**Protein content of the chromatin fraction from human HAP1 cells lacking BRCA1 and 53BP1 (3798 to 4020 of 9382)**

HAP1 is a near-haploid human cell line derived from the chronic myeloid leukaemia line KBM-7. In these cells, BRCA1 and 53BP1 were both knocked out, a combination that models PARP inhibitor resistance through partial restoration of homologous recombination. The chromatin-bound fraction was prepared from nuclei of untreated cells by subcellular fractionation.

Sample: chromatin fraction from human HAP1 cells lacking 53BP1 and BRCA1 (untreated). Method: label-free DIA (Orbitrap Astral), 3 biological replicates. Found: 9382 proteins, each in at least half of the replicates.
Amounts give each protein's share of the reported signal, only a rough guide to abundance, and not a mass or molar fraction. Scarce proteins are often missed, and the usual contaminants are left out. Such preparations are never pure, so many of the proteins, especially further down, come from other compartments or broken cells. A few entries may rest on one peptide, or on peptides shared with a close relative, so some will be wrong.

rank	gene_name	protein	share (ppm)	known_location
3798	KIN	DNA/RNA-binding protein KIN17	31	nucleus and cytoplasm
3799	WNK1	Serine/threonine-protein kinase WNK1	31	cytoplasm and nucleus
3800	FUT8	Alpha-(1,6)-fucosyltransferase	31	Golgi
3801	BAG1	BAG family molecular chaperone regulator 1	31	nucleus and cytoplasm
3802	PCM1	Pericentriolar material 1 protein	31	cytoplasm and cytoskeleton
3803	MYL1	Myosin light chain 1/3, skeletal muscle isoform	31	
3804	EP300/CREBBP	Histone acetyltransferase p300	31	cytoplasm and nucleus
3805	STRN	Striatin	31	cytoplasm and membrane
3806	DICER1	Endoribonuclease Dicer	31	cytoplasm and perinuclear region
3807	TAF5	Transcription initiation factor TFIID subunit 5	31	nucleus
3808	SERPINB8/SERPINB9	Serpin B8	31	cytoplasm
3809	RABGAP1	Rab GTPase-activating protein 1	31	cytoplasm and cytosol
3810	SEC11C	Signal peptidase complex catalytic subunit SEC11C	31	endoplasmic reticulum
3811	NOM1	Nucleolar MIF4G domain-containing protein 1	31	nucleus and nucleolus
3812	ILK	Scaffold protein ILK	31	cell junction and focal adhesion
3813	DIP2A/DIP2B	Disco-interacting protein 2 homolog A	31	cell membrane and mitochondrion
3814	SCD5	Stearoyl-CoA desaturase 5	31	endoplasmic reticulum
3815	TDRD5	Tudor domain-containing protein 5	31	cytoplasm
3816	STK35	Serine/threonine-protein kinase 35	31	nucleus and nucleolus
3817	CIAO2B	Cytosolic iron-sulfur assembly component 2B	31	nucleus and cytoplasm
3818	CUSTOS	Protein CUSTOS	31	nucleus
3819	SELENOS	Selenoprotein S	31	endoplasmic reticulum and cytoplasm
3820	MTF2	Metal-response element-binding transcription factor 2	31	nucleus
3821	GLT8D1	Glycosyltransferase 8 domain-containing protein 1	31	membrane
3822	CBX2	Chromobox protein homolog 2	31	nucleus and chromosome
3823	TAF6	Transcription initiation factor TFIID subunit 6	31	nucleus
3824	SPIN4	Spindlin-4	31	cytoplasm and nucleus
3825	UBE2G1	Ubiquitin-conjugating enzyme E2 G1	31	
3826	CNK3/IPCEF1	CNK3/IPCEF1 fusion protein	31	
3827	SALL3/SALL1/SALL2	Sal-like protein 3	31	nucleus
3828	FPGS	Folylpolyglutamate synthase, mitochondrial	31	mitochondrion and cytoplasm
3829	GPC3	Glypican-3	31	cell membrane
3830	TPBG	Trophoblast glycoprotein	31	cell membrane
3831	TERF2	Telomeric repeat-binding factor 2	31	nucleus and chromosome
3832	MRPS14	Small ribosomal subunit protein uS14m	31	mitochondrion
3833	WDR41	WD repeat-containing protein 41	31	cytoplasm
3834	NDUFB6	NADH dehydrogenase [ubiquinone] 1 beta subcomplex subunit 6	30	mitochondrion
3835	CFAP45	Cilia- and flagella-associated protein 45	30	cytoplasm and cytoskeleton
3836	EEF2K	Eukaryotic elongation factor 2 kinase	30	
3837	GATC	Glutamyl-tRNA(Gln) amidotransferase subunit C, mitochondrial	30	mitochondrion
3838	PCF11	Pre-mRNA cleavage complex 2 protein Pcf11	30	nucleus
3839	PCCB	Propionyl-CoA carboxylase beta chain, mitochondrial	30	mitochondrion
3840	ORC5	Origin recognition complex subunit 5	30	nucleus and chromosome
3841	PKP4	Plakophilin-4	30	cell junction and desmosome
3842	CACNA2D2	Voltage-dependent calcium channel subunit alpha-2/delta-2	30	membrane
3843	EPSTI1	Epithelial-stromal interaction protein 1	30	
3844	TMEM192	Transmembrane protein 192	30	lysosome and late endosome
3845	CWC27	Spliceosome-associated protein CWC27 homolog	30	nucleus
3846	ARK2N	Protein ARK2N	30	nucleus
3847	STX8	Syntaxin-8	30	membrane
3848	VPS16	Vacuolar protein sorting-associated protein 16 homolog	30	late endosome membrane and lysosome
3849	NACC1	Nucleus accumbens-associated protein 1	30	nucleus and cytoplasm
3850	MED6	Mediator of RNA polymerase II transcription subunit 6	30	nucleus
3851	UBE2L6	Ubiquitin/ISG15-conjugating enzyme E2 L6	30	
3852	POLE	DNA polymerase epsilon catalytic subunit A	30	nucleus
3853	SCARB2	Lysosome membrane protein 2	30	lysosome
3854	PLS1	Plastin-1	30	cytoplasm and cell projection
3855	TRIM21	E3 ubiquitin-protein ligase TRIM21	30	cytoplasm and cytoplasmic vesicle
3856	ANKFY1	Rabankyrin-5	30	cytoplasm and endosome membrane
3857	PHYH	Phytanoyl-CoA dioxygenase, peroxisomal	30	peroxisome
3858	TMUB1	Transmembrane and ubiquitin-like domain-containing protein 1	30	membrane and postsynaptic cell membrane
3859	CIT	Citron Rho-interacting kinase	30	cytoplasm
3860	LPP	Lipoma-preferred partner	30	nucleus and cytoplasm
3861	CFAP99	Cilia- and flagella-associated protein 99	30	cell projection and cilium
3862	GTPBP10	GTP-binding protein 10	30	nucleus and nucleolus
3863	RNF185	E3 ubiquitin-protein ligase RNF185	30	mitochondrion and endoplasmic reticulum
3864	SURF4	Surfeit locus protein 4	30	endoplasmic reticulum and Golgi
3865	PAK4	Serine/threonine-protein kinase PAK 4	30	cytoplasm
3866	RPF1	Ribosome production factor 1	30	nucleus and nucleolus
3867	NUDCD3	NudC domain-containing protein 3	30	
3868	EFHD1	EF-hand domain-containing protein D1	30	mitochondrion
3869	MIEF1	Mitochondrial ribosome and complex I assembly factor AltMIEF1	30	mitochondrion
3870	GOLGA4	Golgin subfamily A member 4	30	cytoplasm and Golgi
3871	LAMTOR2	Ragulator complex protein LAMTOR2	30	late endosome membrane and lysosome
3872	RTN2	Reticulon-2	30	endoplasmic reticulum and sarcoplasmic reticulum membrane
3873	ZNF622	Cytoplasmic 60S subunit biogenesis factor ZNF622	30	cytoplasm and nucleus
3874	GTF2H2/GTF2H2C	General transcription factor IIH subunit 2	30	nucleus
3875	PURB	Transcriptional regulator protein Pur-beta	30	nucleus
3876	SSBP3	Single-stranded DNA-binding protein 3	30	nucleus
3877	ZFHX3	Zinc finger homeobox protein 3	30	nucleus and cytoplasm
3878	GDAP2	Ganglioside-induced differentiation-associated protein 2	30	
3879	HOMER3	Homer protein homolog 3	30	cytoplasm and postsynaptic density
3880	UBE2Z	Ubiquitin-conjugating enzyme E2 Z	30	cytoplasm and nucleus
3881	HKDC1	Hexokinase HKDC1	30	cytoplasm and mitochondrion
3882	RAF1/ARAF/BRAF	RAF proto-oncogene serine/threonine-protein kinase	30	cytoplasm and cell membrane
3883	FNBP4	Formin-binding protein 4	30	
3884	CEP290	Centrosomal protein of 290 kDa	30	cytoplasm and cytoskeleton
3885	WASHC4	WASH complex subunit 4	30	early endosome
3886	CC2D1A	Coiled-coil and C2 domain-containing protein 1A	30	cytoplasm and nucleus
3887	BCL7A/BCL7C/BCL7B	B-cell CLL/lymphoma 7 protein family member A	30	
3888	PALLD	Palladin	30	cytoplasm and cytoskeleton
3889	LXN	Latexin	30	cytoplasm
3890	ABHD12	Lysophosphatidylserine lipase ABHD12	30	endoplasmic reticulum
3891	SRXN1	Sulfiredoxin-1	30	cytoplasm
3892	CDYL	Chromodomain Y-like protein	30	nucleus and chromosome
3893	CASP6	Caspase-6	30	cytoplasm and nucleus
3894	SCARF2	Scavenger receptor class F member 2	30	membrane
3895	BET1L	BET1-like protein	30	Golgi
3896	ITPR3	Inositol 1,4,5-trisphosphate-gated calcium channel ITPR3	30	endoplasmic reticulum and cytoplasmic vesicle
3897	DPM3	Dolichol-phosphate mannosyltransferase subunit 3	30	endoplasmic reticulum
3898	PPP1R14A	Protein phosphatase 1 regulatory subunit 14A	30	cytoplasm
3899	NDUFA12	NADH dehydrogenase [ubiquinone] 1 alpha subcomplex subunit 12	30	mitochondrion
3900	MTIF2	Translation initiation factor IF-2, mitochondrial	30	mitochondrion
3901	PLEKHF2	Pleckstrin homology domain-containing family F member 2	30	early endosome membrane and endoplasmic reticulum
3902	APPL2	DCC-interacting protein 13-beta	30	early endosome membrane and nucleus
3903	RRAS2	Ras-related protein R-Ras2	30	cell membrane and Golgi
3904	ZNF787	Zinc finger protein 787	30	nucleus
3905	RIOK2	Serine/threonine-protein kinase RIO2	30	cytoplasm
3906	WBP2	WW domain-binding protein 2	30	cytoplasm and nucleus
3907	GNE	Bifunctional UDP-N-acetylglucosamine 2-epimerase/N-acetylmannosamine kinase	30	cytoplasm and cytosol
3908	LIN28B	Protein lin-28 homolog B	30	nucleus and nucleolus
3909	NAPG	Gamma-soluble NSF attachment protein	30	membrane and Golgi
3910	ATXN2	Ataxin-2	30	cytoplasm
3911	SEPTIN10	Septin-10	30	cytoplasm and cytoskeleton
3912	TMLHE	Trimethyllysine dioxygenase, mitochondrial	30	mitochondrion
3913	PIK3AP1	Phosphoinositide 3-kinase adapter protein 1	30	cytoplasm and cell membrane
3914	MTCH1	Mitochondrial carrier homolog 1	30	mitochondrion
3915	C1GALT1	Glycoprotein-N-acetylgalactosamine 3-beta-galactosyltransferase 1	30	membrane
3916	PARP2	Poly [ADP-ribose] polymerase 2	30	nucleus and chromosome
3917	LZIC	Protein LZIC	30	
3918	STX16	Syntaxin-16	30	Golgi and cytoplasm
3919	RADX	RPA-related protein RADX	30	chromosome
3920	PLEKHA7	Pleckstrin homology domain-containing family A member 7	30	cell junction and adherens junction
3921	TOMM20	Mitochondrial import receptor subunit TOM20 homolog	30	mitochondrion
3922	TBC1D10B	TBC1 domain family member 10B	30	cytoplasm and cell membrane
3923	CTU1	Cytoplasmic tRNA 2-thiolation protein 1	30	cytoplasm
3924	ERLEC1	Endoplasmic reticulum lectin 1	30	endoplasmic reticulum
3925	TRUB1	Pseudouridylate synthase TRUB1	30	nucleus and cytoplasm
3926	EMC3	ER membrane protein complex subunit 3	30	endoplasmic reticulum
3927	ARHGEF2	Rho guanine nucleotide exchange factor 2	30	cytoplasm and cytoskeleton
3928	KTI12	Protein KTI12 homolog	30	
3929	PARP14	Protein mono-ADP-ribosyltransferase PARP14	30	nucleus and cytoplasm
3930	SEPHS2	Selenide, water dikinase 2	30	
3931	GNL3L	Guanine nucleotide-binding protein-like 3-like protein	30	nucleus and nucleolus
3932	WDR70	WD repeat-containing protein 70	29	
3933	CDK12	Cyclin-dependent kinase 12	29	nucleus
3934	BABAM1	BRISC and BRCA1-A complex member 1	29	cytoplasm and nucleus
3935	HSPA12A	Heat shock 70 kDa protein 12A	29	cytoplasm and nucleus
3936	SLC25A17	Peroxisomal membrane protein PMP34	29	cytoplasm and peroxisome
3937	NME2	Nucleoside diphosphate kinase B	29	cytoplasm and cell projection
3938	EXOC1	Exocyst complex component 1	29	midbody and midbody ring
3939	POLG2	DNA polymerase subunit gamma-2	29	mitochondrion
3940	IFT25	Intraflagellar transport protein 25 homolog	29	cell projection and cilium
3941	SEL1L	Protein sel-1 homolog 1	29	endoplasmic reticulum
3942	PATL1	Protein PAT1 homolog 1	29	cytoplasm and p-body
3943	SLC35A2	UDP-galactose translocator	29	endoplasmic reticulum and Golgi
3944	TNFRSF10B	Tumor necrosis factor receptor superfamily member 10B	29	membrane
3945	VWA8	von Willebrand factor A domain-containing protein 8	29	mitochondrion and peroxisome
3946	ANAPC10	Anaphase-promoting complex subunit 10	29	
3947	KNOP1	Lysine-rich nucleolar protein 1	29	nucleus and nucleolus
3948	DSCAML1	Cell adhesion molecule DSCAML1	29	cell membrane and synapse
3949	YJU2	Splicing factor YJU2	29	nucleus
3950	NUDT12	NAD-capped RNA hydrolase NUDT12	29	cytoplasm and peroxisome
3951	NUP35	Nucleoporin NUP35	29	nucleus and nuclear pore complex
3952	MCOLN3	Mucolipin-3	29	cell membrane and early endosome membrane
3953	SPC25	Kinetochore protein Spc25	29	nucleus and chromosome
3954	SETD3	Actin-histidine N-methyltransferase	29	cytoplasm and nucleus
3955	C2CD5	C2 domain-containing protein 5	29	cytoplasmic vesicle membrane and cytoplasm
3956	UBAC2	Ubiquitin-associated domain-containing protein 2	29	endoplasmic reticulum
3957	DENND10	DENN domain-containing protein 10	29	late endosome
3958	FBXO38	F-box only protein 38	29	cytoplasm and cytosol
3959	EXOC3	Exocyst complex component 3	29	cytoplasm and perinuclear region
3960	LITAF	Lipopolysaccharide-induced tumor necrosis factor-alpha factor	29	cytoplasm and nucleus
3961	ERMP1	Endoplasmic reticulum metallopeptidase 1	29	endoplasmic reticulum
3962	SRCAP	Helicase SRCAP	29	nucleus
3963	RBM7	RNA-binding protein 7	29	nucleus and nucleoplasm
3964	ATG9A	Autophagy-related protein 9A	29	preautophagosomal structure membrane and cytoplasmic vesicle
3965	MLYCD	Malonyl-CoA decarboxylase, mitochondrial	29	cytoplasm and mitochondrion
3966	LSM14B	Protein LSM14 homolog B	29	cytoplasm and cytoplasmic ribonucleoprotein granule
3967	PARS2	Probable proline--tRNA ligase, mitochondrial	29	mitochondrion
3968	RAB4A/RAB4B	Ras-related protein Rab-4A	29	membrane and cytoplasm
3969	PTPN23	Tyrosine-protein phosphatase non-receptor type 23	29	nucleus and cytoplasm
3970	TBC1D24	TBC1 domain family member 24	29	cell membrane and cytoplasm
3971	MMP3	Stromelysin-1	29	secreted and extracellular space
3972	AKT2	RAC-beta serine/threonine-protein kinase	29	cytoplasm and nucleus
3973	TELO2	Telomere length regulation protein TEL2 homolog	29	cytoplasm and membrane
3974	RIPK1	Receptor-interacting serine/threonine-protein kinase 1	29	cytoplasm and cell membrane
3975	BLOC1S3	Biogenesis of lysosome-related organelles complex 1 subunit 3	29	cytoplasm
3976	DDX31	ATP-dependent DNA helicase DDX31	29	nucleus and nucleolus
3977	VPS36	Vacuolar protein-sorting-associated protein 36	29	cytoplasm and endosome
3978	REL	Proto-oncogene c-Rel	29	nucleus
3979	BCKDK	Branched-chain alpha-ketoacid dehydrogenase kinase	29	mitochondrion
3980	THG1L	Probable tRNA(His) guanylyltransferase	29	cytoplasm and mitochondrion
3981	MARK2	Serine/threonine-protein kinase MARK2	29	cell membrane and cytoplasm
3982	MTFR1L	Mitochondrial fission regulator 1-like	29	mitochondrion
3983	FBXL18	F-box/LRR-repeat protein 18	29	
3984	QPCTL	Glutaminyl-peptide cyclotransferase-like protein	29	Golgi
3985	DHRS1	Dehydrogenase/reductase SDR family member 1	29	endoplasmic reticulum
3986	KCTD10	BTB/POZ domain-containing adapter for CUL3-mediated RhoA degradation protein 3	29	nucleus
3987	CCNC	Cyclin-C	29	nucleus
3988	RRM2B	Ribonucleoside-diphosphate reductase subunit M2 B	29	cytoplasm and nucleus
3989	MRPS10	Small ribosomal subunit protein uS10m	29	mitochondrion
3990	KRAS	GTPase KRas	29	cell membrane and endomembrane system
3991	BLTP1	Bridge-like lipid transfer protein family member 1	29	cell membrane and endoplasmic reticulum
3992	MID1IP1	Mid1-interacting protein 1	29	nucleus and cytoplasm
3993	CBX8	Chromobox protein homolog 8	29	nucleus
3994	NKAP	NF-kappa-B-activating protein	29	nucleus
3995	WASHC5	WASH complex subunit 5	29	cytoplasm and cytosol
3996	MINPP1	Multiple inositol polyphosphate phosphatase 1	29	endoplasmic reticulum and secreted
3997	NUMB/NUMBL	Protein numb homolog	29	cell membrane and endosome membrane
3998	MRM1	rRNA methyltransferase 1, mitochondrial	29	mitochondrion
3999	PKMYT1	Membrane-associated tyrosine- and threonine-specific cdc2-inhibitory kinase	29	endoplasmic reticulum and Golgi
4000	REPS1	RalBP1-associated Eps domain-containing protein 1	29	membrane and clathrin-coated pit
4001	WDR6	tRNA (34-2'-O)-methyltransferase regulator WDR6	29	cytoplasm
4002	NFKB2	Nuclear factor NF-kappa-B p100 subunit	29	nucleus and cytoplasm
4003	EHBP1L1	EH domain-binding protein 1-like protein 1	29	endosome
4004	AAR2	Protein AAR2 homolog	29	
4005	GOLGA7	Golgin subfamily A member 7	29	Golgi
4006	FRYL/FRY	Protein furry homolog-like	29	
4007	GGA2	ADP-ribosylation factor-binding protein GGA2	29	Golgi and endosome membrane
4008	NAT14	Probable N-acetyltransferase 14	28	membrane
4009	MRPL49	Large ribosomal subunit protein mL49	28	mitochondrion
4010	RTF2	Replication termination factor 2	28	chromosome
4011	CDCA3	Cell division cycle-associated protein 3	28	cytoplasm and cytosol
4012	CXorf38	Uncharacterized protein CXorf38	28	
4013	DYNC2H1	Cytoplasmic dynein 2 heavy chain 1	28	cytoplasm and cytoskeleton
4014	ATE1	Arginyl-tRNA--protein transferase 1	28	nucleus and cytoplasm
4015	ANAPC16	Anaphase-promoting complex subunit 16	28	cytoplasm and nucleus
4016	ITGA2	Integrin alpha-2	28	membrane
4017	GUSB	Beta-glucuronidase	28	lysosome
4018	CHCHD4	Mitochondrial intermembrane space import and assembly protein 40	28	mitochondrion
4019	ATP6V1F	V-type proton ATPase subunit F	28	cytoplasmic vesicle and secretory vesicle
4020	ORC4	Origin recognition complex subunit 4	28	nucleus